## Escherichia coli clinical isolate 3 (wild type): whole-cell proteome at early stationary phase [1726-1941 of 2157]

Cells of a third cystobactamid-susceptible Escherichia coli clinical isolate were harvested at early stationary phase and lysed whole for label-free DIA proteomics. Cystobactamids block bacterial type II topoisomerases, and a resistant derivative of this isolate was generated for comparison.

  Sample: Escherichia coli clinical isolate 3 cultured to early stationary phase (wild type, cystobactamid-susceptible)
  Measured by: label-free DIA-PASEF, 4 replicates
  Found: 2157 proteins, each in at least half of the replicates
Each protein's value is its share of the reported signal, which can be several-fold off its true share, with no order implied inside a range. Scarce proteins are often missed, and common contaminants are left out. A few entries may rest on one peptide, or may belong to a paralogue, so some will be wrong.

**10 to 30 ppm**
  aas [P31119]
  abgR [P77744]
  adeP [P31466]
  aes [P23872]
  alsB [P39265]
  araH [P0AE26]
  aroC [P12008]
  astA [P0AE37]
  atl [P0AFP2]
  atoC [Q06065]
  betT [P0ABC9]
  btsR [P0AFT5]
  ccmA [P33931]
  cedA [P0AE60]
  coaE [P0A6I9]
  cobC [P52086]
  cohE [P75974]
  csdE [P0AGF2]
  cspC [P0A9Y6]
  cspE [P0A972]
  cycA [P0AAE0]
  cynR [P27111]
  dauA [P0AFR2]
  dcd [P28248]
  degS [P0AEE3]
  dgcJ [P76237]
  dmsD [P69853]
  dnaE [P10443]
  dppF [P37313]
  efeB [P31545]
  elbB [P0ABU5]
  entE [P10378]
  evgS [P30855]
  exoX [P0AEK0]
  exuT [P0AA78]
  fadB [P21177]
  feaB [P80668]
  fetB [P77307]
  fhuC [P07821]
  fliM [P06974]
  folM [P0AFS3]
  frmR [P0AAP3]
  fsaB [P32669]
  fucP [P11551]
  garD [P39829]
  gcd [P15877]
  gcvR [P0A9I3]
  ggt [P18956]
  glnL [P0AFB5]
  glsA2 [P0A6W0]
  glxR [P77161]
  hisP [P07109]
  hyaD [P19930]
  hybO [P69741]
  iadA [P39377]
  idi [Q46822]
  insC1/insC2/insC3/… [P0CF40]
  ivy [P0AD59]
  kbaZ [P0C8K0]
  kdpB [P03960]
  kdsC [P0ABZ4]
  leuA [P09151]
  leuD [P30126]
  livK [P04816]
  lomR [P77184]
  lptF [P0AF98]
  lsrA [P77257]
  macA [P75830]
  macB [P75831]
  mdlB [P0AAG5]
  menI [P77781]
  metI [P31547]
  mlaA [P76506]
  mnmC [P77182]
  moaA [P30745]
  moaE [P30749]
  msrC [P76270]
  murB [P08373]
  mutM [P05523]
  nadA [P11458]
  nadR [P27278]
  nagK [P75959]
  napB [P0ABL3]
  nfrA [P31600]
  nikD [P33593]
  nikR [P0A6Z6]
  nrdG [P0A9N8]
  nrfC [P0AAK7]
  nudE [P45799]
  nudF [Q93K97]
  ompW [P0A915]
  paaX [P76086]
  paaY [P77181]
  pabC [P28305]
  pal [P0A912]
  pdeB [P77473]
  pdeR [P77334]
  phoA [P00634]
  pldA [P0A921]
  plsC [P26647]
  plsX [P27247]
  plsY [P60782]
  polB [P21189]
  ppiA [P0AFL3]
  ppiC [P0A9L5]
  priB [P07013]
  prmC [P0ACC1]
  proY [P0AAE2]
  prpR [P77743]
  purD [P15640]
  puuE [P50457]
  qmcA [P0AA53]
  qseC [P40719]
  radD [P33919]
  rbbA [P37624]
  rcnR [P64530]
  rcsC [P0DMC5]
  recB [P08394]
  recF [P0A7H0]
  recR [P0A7H6]
  rhlB [P0A8J8]
  rhmA [P76469]
  rimI [P0A944]
  rimK [P0C0U4]
  rna [P21338]
  rof [P0AFW8]
  rpiR [P0ACS7]
  rssA [P0AFR0]
  rstA [P52108]
  sbcC [P13458]
  sbmC [P33012]
  selU [P33667]
  smrA [P76053]
  sodA [P00448]
  solA [P40874]
  speC [P21169]
  sppA [P08395]
  ssuD [P80645]
  tadA [P68398]
  tatA [P69428]
  thiG [P30139]
  tmcA [P76562]
  trmD [P0A873]
  ubiG [P17993]
  ubiH [P25534]
  ubiV [P45475]
  ung [P12295]
  uxaA [P42604]
  waaJ [P27129]
  waaQ [P25742]
  wecD [P27832]
  xdhC [Q46801]
  xerD [P0A8P8]
  xylR [P0ACI3]
  yafS [P75672]
  yahO [P75694]
  ybaM [P45807]
  ybbA [P0A9T8]
  ybhP [P0AAW1]
  ybjD [P75828]
  ybjI [P75809]
  yceB [P0AB26]
  yceD [P0AB28]
  yceF [P0A729]
  ycfL [P75946]
  yciH [P08245]
  yciW [P76035]
  ydcI [P77171]
  ydcK [P76100]
  yddA [P31826]
  ydeI [P31130]
  ydhQ [P77552]
  ydhT [P77147]
  yebG [P0ACY9]
  yedJ [P46144]
  yefM [P69346]
  yegD [P36928]
  yehX [P33360]
  yejB [P0AFU0]
  yejM [P0AD27]
  yfbS [P0AFU2]
  yfcE [P67095]
  yfcZ [P0AD33]
  yfeY [P76537]
  yfgD [P76569]
  yfgG [P64545]
  yfhG [P0AD44]
  ygaV [P77295]
  ygfB [P0A8C4]
  ygjQ [P42598]
  yhbO [P45470]
  yhbP [P67762]
  yhdP [P46474]
  yheO [P64624]
  yhjV [P37660]
  yibQ [P37691]
  yidE [P60872]
  yidR [P31455]
  yijO [P32677]
  yjdN [P16681]
  yjhQ [P39368]
  yjjP [P0ADD5]
  ynfB [P76170]
  ynfC [P67553]
  yniB [P76208]
  yoeB [P69348]
  ypdA [P0AA93]
  ypdB [P0AE39]
  yqhC [Q46855]
  yqjG [P42620]
  ytfP [P0AE48]
  zapD [P36680]
  zapE [P64612]
  znuA [P39172]
  zraR [P14375]
  zur [P0AC51]